# ARS1 – Protein ABA AND ROS SENSITIVE 1, Arabidopsis thaliana

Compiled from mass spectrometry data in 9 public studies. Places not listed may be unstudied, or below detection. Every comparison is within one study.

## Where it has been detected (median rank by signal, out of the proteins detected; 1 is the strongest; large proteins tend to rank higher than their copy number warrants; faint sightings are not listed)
- whole plant | #4400 of 10000 (1 study)
- seed | #4600 of 7800 (1 study)

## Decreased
- 48 h white light vs 0 h (etiolated) — whole seedlings of Arabidopsis thaliana Col-0 grown 3 days in the dark — 160x (n=3)
- 96 h white light vs 0 h (etiolated) — whole seedlings of Arabidopsis thaliana Col-0 grown 3 days in the dark — 9.9x (n=3)

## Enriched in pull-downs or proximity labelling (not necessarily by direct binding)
- SPL-GFP anti-GFP pull-down vs input — anti-GFP pull-downs from nuclear extracts of induced inflorescences of Arabidopsis thaliana pSPL:SPL-GFP pAP1:AP1-GR ap1 cal plants at 9 days after induction vs nuclear extracts of induced inflorescences of Arabidopsis thaliana pSPL:SPL-GFP pAP1:AP1-GR ap1 cal plants at 9 days after induction — quantified only in SPL-GFP IP (n=4)
- GBPL3-TurboID-3HA pull-down vs wild-type control pull-down — streptavidin pull-downs from biotin-treated 7-day-old Arabidopsis thaliana seedlings — quantified only in GBPL3 bait (n=2)
- ACINUS-TurboID vs TurboID-YFP control — streptavidin pull-downs from 10-day-old Arabidopsis thaliana seedlings — 3.3x (n=3)
- ACINUSΔRSB-TurboID vs TurboID-YFP control — streptavidin pull-downs from 10-day-old Arabidopsis thaliana seedlings — 2.1x (n=3)
- PININ-TurboID vs TurboID-YFP control — streptavidin pull-downs from 10-day-old Arabidopsis thaliana seedlings — quantified only in PININ-TurboID (n=3)
- SR45-TurboID vs TurboID-YFP control — streptavidin pull-downs from 10-day-old Arabidopsis thaliana seedlings — 2.4x (n=3)
- CRWN2-TurboID pull-down vs wild-type control — streptavidin pull-downs from one-week-old Arabidopsis thaliana seedlings — quantified only in CRWN2 bait (n=3)
- CRWN3-TurboID pull-down vs wild-type control — streptavidin pull-downs from one-week-old Arabidopsis thaliana seedlings — quantified only in CRWN3 bait (n=3)
- ACINUS-VENUS-TurboID pull-down vs YFP-TurboID control pull-down — anti-GFP pull-downs from nucleus-enriched extracts of 10-day-old Arabidopsis thaliana seedlings — quantified only in ACINUS bait (n=3)
- ACINUS ΔRSB-TurboID pull-down vs YFP-TurboID control — streptavidin pull-downs from biotin-treated Arabidopsis thaliana seedlings expressing TurboID fusions — 2.1x (n=3)
- RSB-TurboID pull-down vs YFP-TurboID control — streptavidin pull-downs from biotin-treated Arabidopsis thaliana seedlings expressing TurboID fusions — 2x (n=3)